## Ykt6 (Synaptobrevin homolog YKT6), Mus musculus (entries 1 to 187 of 375)

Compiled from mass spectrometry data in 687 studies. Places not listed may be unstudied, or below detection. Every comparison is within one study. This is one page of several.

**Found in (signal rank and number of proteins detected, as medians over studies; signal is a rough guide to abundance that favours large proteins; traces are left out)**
- pancreatic cancer organoids  #320 of 5100 (1 study)
- γδT17 cells  #460 of 6100 (1 study)
- cultured microglia  #570 of 7000 (1 study)
- circle of Willis  #520 of 4000 (1 study)
- gastric epithelial cells  #580 of 4400 (1 study)
- round spermatids  #740 of 6100 (2 studies, 460 to 1000)
- spermatocytes  #790 of 7000 (1 study)
- hippocampal neurons  #810 of 7300 (2 studies, 570 to 1100)
- cultured hippocampal neurons  #640 of 4400 (1 study)
- primary neurons  #940 of 9200 (1 study)
- corpus callosum  #720 of 5100 (2 studies, 590 to 840)
- tenocytes  #800 of 6200 (1 study)
- spinal cord neural stem cells  #830 of 5400 (1 study)
- lens fiber cells  #560 of 2300 (1 study)
- cortical cultures  #780 of 4200 (1 study)
- cortical cultures (Mus musculus with Human alphaherpesvirus 1)  #790 of 4100 (1 study)
- liver sinusoidal endothelial cells  #1000 of 6500 (1 study)
- bone marrow neutrophils  #800 of 4000 (3 studies, 650 to 1100)
- blood myeloid cells  #990 of 6000 (1 study)
- testis  #970 of 5500 (8 studies, middle half 860 to 1000)
- forebrain  #1100 of 7600 (1 study)
- peripheral nerve  #710 of 2900 (1 study)
- microglia  #990 of 5600 (10 studies, middle half 670 to 1200)
- frontal cortex  #880 of 4200 (3 studies, 640 to 2000)
- spinal cord macrophages  #1200 of 8400 (1 study)
- lung neutrophils  #890 of 4000 (2 studies, 760 to 1000)
- B16 cells  #1000 of 5600 (1 study)
- macrophages  #1000 of 5500 (2 studies, 930 to 1200)
- olfactory bulb  #980 of 4800 (2 studies, 870 to 1100)
- cortico-hippocampal neurons  #890 of 3800 (1 study)
- diaphragm  #1100 of 6100 (1 study)
- C2C12 myotubes  #880 of 3700 (4 studies, 560 to 4000)
- leukemia stem cells  #1100 of 6100 (2 studies, 480 to 1800)
- alveolar macrophages  #940 of 4000 (1 study)
- cortical neurons  #1000 of 4900 (9 studies, middle half 880 to 1500)
- prefrontal cortex  #1100 of 5600 (4 studies, 840 to 1600)
- paw skin  #1200 of 6900 (2 studies, 1200 to 1300)
- large intestine  #1300 of 7300 (1 study)
- gonadal adipose tissue  #1200 of 6400 (1 study)
- liver-recruited macrophages  #1000 of 4600 (1 study)
- brainstem  #1100 of 5000 (2 studies, 800 to 1300)
- aortic arch  #670 of 1900 (2 studies, 180 to 1200)
- striatum  #1100 of 5100 (9 studies, middle half 1000 to 1300)
- flexor digitorum brevis muscle  #620 of 1700 (1 study)
- mast cells  #1300 of 6600 (1 study)
- cortical neurons (Mus musculus with West Nile virus)  #1100 of 4800 (1 study)
- astrocytes  #1300 of 6800 (2 studies, 1000 to 1600)
- hypothalamus  #980 of 3900 (9 studies, middle half 910 to 1300)
- bEnd.3 cells  #1100 of 5300 (2 studies, 1100 to 1200)
- cancer-associated fibroblasts  #1200 of 5500 (1 study)
- peritoneal macrophages  #1300 of 6800 (1 study)
- Hepa 1-6 cells  #1200 of 6100 (2 studies, 960 to 1500)
- pericytes  #1100 of 5000 (1 study)
- 3T3-L1 adipocytes  #880 of 3000 (1 study)
- neural progenitor cells  #1100 of 4600 (2 studies)
- adipose tissue  #1300 of 6500 (1 study)
- neural stem cells  #1300 of 6000 (2 studies, 950 to 1600)
- saliva  #860 of 2700 (1 study)
- hippocampus  #1100 of 4200 (45 studies, middle half 820 to 1300)
- cortex  #1100 of 4200 (3 studies)
- pancreatic ductal adenocarcinoma xenograft (Homo sapiens with Mus musculus)  #890 of 2800 (1 study)
- skin fibroblasts  #1200 of 5400 (1 study)
- splenic red pulp macrophages  #1400 of 6400 (1 study)
- lens  #940 of 3100 (2 studies, 730 to 1100)
- hippocampal CA pyramidal cell layer  #1000 of 3800 (1 study)
- extensor digitorum longus muscle  #990 of 3400 (2 studies, 630 to 1300)
- brain  #1200 of 4700 (44 studies, middle half 830 to 1500)
- germinal vesicle oocytes  #1000 of 3800 (2 studies, 1000 to 1100)
- NSC-34 cells  #1400 of 6300 (1 study)
- C2C12 cells  #1300 of 6100 (2 studies, 1200 to 1400)
- Paneth cells (Mus musculus with Salmonella enterica)  #1200 of 4600 (1 study)
- cerebral cortex  #1200 of 4500 (15 studies, middle half 1100 to 1600)
- sublingual gland  #1100 of 3900 (1 study)
- B cells  #1400 of 6000 (3 studies, 970 to 4400)
- somites  #1500 of 7500 (1 study)
- dentate gyrus granule cell layer  #1100 of 3700 (1 study)
- sciatic nerve  #1300 of 5500 (6 studies, 730 to 1700)
- small cell lung cancer cells  #1400 of 5700 (1 study)
- spermatogonia  #1400 of 5900 (2 studies, 1300 to 1400)
- BV-2 cells  #1400 of 6100 (4 studies, 880 to 2400)
- natural killer cells  #1200 of 4600 (2 studies, 1100 to 1400)
- immortalized macrophages  #1300 of 4900 (1 study)
- mixed forebrain culture  #1000 of 3300 (1 study)
- glomerulus  #1200 of 4100 (4 studies, 990 to 1500)
- embryo head  #1600 of 7400 (1 study)
- heart left ventricle  #1200 of 4200 (5 studies, 940 to 2500)
- Hoxb8-derived neutrophils  #1100 of 3900 (1 study)
- Hoxb8-derived macrophages  #1300 of 5100 (2 studies, 1300 to 1400)
- activated splenocytes  #1300 of 5000 (1 study)
- gonadal white adipocytes  #1600 of 7600 (1 study)
- Paneth cells  #1300 of 4600 (1 study)
- pancreatic islets  #1400 of 5900 (5 studies, 1300 to 2000)
- posterior presomitic mesoderm  #1600 of 7400 (1 study)
- NIH-3T3 cells  #1300 of 4900 (7 studies, 790 to 4000)
- anterior presomitic mesoderm  #1600 of 7500 (1 study)
- soleus muscle  #1300 of 4500 (6 studies, 650 to 1800)
- LLC cells  #1400 of 5500 (1 study)
- pancreas  #1600 of 7000 (3 studies, 1500 to 1600)
- kidney glomerulus  #1800 of 8800 (1 study)
- cerebellum  #1300 of 4400 (10 studies, middle half 880 to 1500)
- bone marrow  #1300 of 4400 (4 studies, 690 to 1800)
- proximal colon  #1500 of 5900 (1 study)
- distal colon  #1500 of 6000 (1 study)
- thalamus  #1800 of 8800 (1 study)
- spinal cord  #1100 of 3400 (4 studies, 850 to 1900)
- submandibular gland  #1200 of 3900 (1 study)
- calvarial osteoblasts  #1400 of 4800 (1 study)
- CLU177 cells  #1300 of 4100 (1 study)
- AML12 cells  #1300 of 4100 (3 studies, 1200 to 1400)
- gastruloids  #1400 of 5000 (1 study)
- preosteoclasts  #1500 of 5600 (1 study)
- cortical astrocytes  #1600 of 6500 (1 study)
- MPC3 cells  #1000 of 2500 (1 study)
- bone marrow pro/pre-B cells  #1300 of 4200 (1 study)
- granulosa cells  #1100 of 3200 (1 study)
- IMG microglial cells  #1800 of 7700 (2 studies, 1300 to 2200)
- neocortex  #1400 of 5100 (1 study)
- forepaw  #1200 of 3500 (1 study)
- stomach  #1800 of 7700 (3 studies, 720 to 1800)
- RAW264.7 cells (Mus musculus with Streptococcus suis)  #1100 of 2800 (1 study)
- nucleus accumbens  #890 of 1900 (3 studies, 700 to 1000)
- ileum  #1600 of 6100 (1 study)
- embryonic fibroblasts  #1500 of 5300 (24 studies, middle half 1200 to 1800)
- cortical thymic epithelial cells  #1100 of 2900 (1 study)
- B16-F10 cells  #1800 of 7400 (1 study)
- Pfa1 cells  #1300 of 4100 (1 study)
- back skin  #1200 of 3600 (1 study)
- rectus femoris muscle  #1100 of 2700 (1 study)
- prostate  #1200 of 3100 (2 studies, 920 to 1400)
- intestinal organoids  #1500 of 5300 (2 studies, 1500 to 1600)
- MII oocytes  #1500 of 5200 (3 studies, 1500 to 3100)
- thymus  #1900 of 7800 (3 studies, 1600 to 2300)
- embryonic cerebral cortex  #1700 of 6200 (2 studies, 1400 to 1900)
- alveolar type 2 cells  #1300 of 3700 (1 study)
- epididymal white adipose tissue  #1600 of 5500 (4 studies, 970 to 2200)
- cortical GFP-negative cells  #1200 of 3200 (1 study)
- lung  #1600 of 5700 (19 studies, middle half 1200 to 2400)
- nucleus pulposus  #1400 of 4300 (1 study)
- neural retina  #1700 of 6200 (2 studies, 1200 to 2200)
- ovary  #1800 of 6900 (2 studies, 1500 to 2100)
- blood basophils  #1300 of 3700 (1 study)
- dorsal root ganglion macrophages  #940 of 1900 (1 study)
- pancreatic epithelial cells  #1600 of 5400 (1 study)
- dorsal root ganglion  #1900 of 7900 (3 studies, 1500 to 2700)
- subcutaneous adipose tissue  #1700 of 6200 (2 studies, 1200 to 2300)
- midbrain  #1600 of 5100 (1 study)
- lung tumor-derived cells  #940 of 1800 (1 study)
- CD8+ T cells  #1800 of 6700 (12 studies, middle half 1700 to 2100)
- spinal cord stem cell cultures  #1600 of 4900 (1 study)
- cardiac outflow tract  #1800 of 6200 (1 study)
- MutuDC cells  #1800 of 6400 (1 study)
- spleen B cells  #1700 of 5900 (2 studies, 1400 to 2100)
- synovial fluid  #1000 of 2000 (1 study)
- glomerular endothelial cells  #1400 of 4000 (1 study)
- RAW264.7 cells  #1600 of 5100 (4 studies, 1000 to 2200)
- jejunum  #1700 of 5400 (3 studies, 540 to 2500)
- cytotoxic T cells  #1900 of 6600 (5 studies, 1700 to 2100)
- triceps brachii muscle  #1000 of 2000 (1 study)
- medial prefrontal cortex  #1100 of 2400 (1 study)
- subcutaneous white adipose tissue  #1800 of 6100 (3 studies, 1100 to 2100)
- T cells  #1800 of 6100 (3 studies, 1500 to 2200)
- LM3 cells  #1800 of 5800 (1 study)
- bone marrow-derived macrophages  #1500 of 4300 (12 studies, middle half 1200 to 1800)
- spleen  #2000 of 7000 (10 studies, middle half 1500 to 2200)
- visceral adipose tissue  #1900 of 6300 (2 studies, 1200 to 2500)
- Th2 cells  #2000 of 7200 (2 studies, 1100 to 2800)
- lung tumor  #1700 of 5000 (2 studies, 1500 to 1800)
- kidney tubules  #1800 of 6100 (2 studies, 1400 to 2300)
- hematopoietic progenitor cells  #1900 of 6600 (1 study)
- naive CD8+ T cells  #1600 of 4700 (2 studies, 1400 to 1800)
- ventral tegmental area  #1300 of 3200 (1 study)
- Hoxb8 progenitor cells  #1600 of 4800 (1 study)
- tail tendon  #1100 of 2300 (1 study)
- quadriceps muscle  #1300 of 3100 (3 studies, 1100 to 1700)
- CD4+ T cells  #1900 of 6600 (8 studies, middle half 1500 to 2400)
- activated B cells  #2100 of 7800 (2 studies, 2000 to 2200)
- glomeruli  #2400 of 9700 (1 study)
- colon epithelium (Mus musculus with Citrobacter rodentium)  #1900 of 6300 (1 study)
- MH22a cells  #1900 of 6300 (1 study)
- MEF cells  #1700 of 5100 (1 study)
- N9 microglia  #1900 of 6300 (1 study)
- cardiomyocytes  #1800 of 5800 (2 studies, 1300 to 2400)
- bone marrow-derived macrophages (Mus musculus with Mycobacterium avium)  #1100 of 2100 (1 study)
- kidney  #1700 of 5100 (25 studies, middle half 1400 to 2200)
- head  #1900 of 5800 (1 study)
- thoracic aorta  #2200 of 7900 (1 study)
- Neuro-2a cells  #2100 of 6900 (3 studies, 1700 to 2500)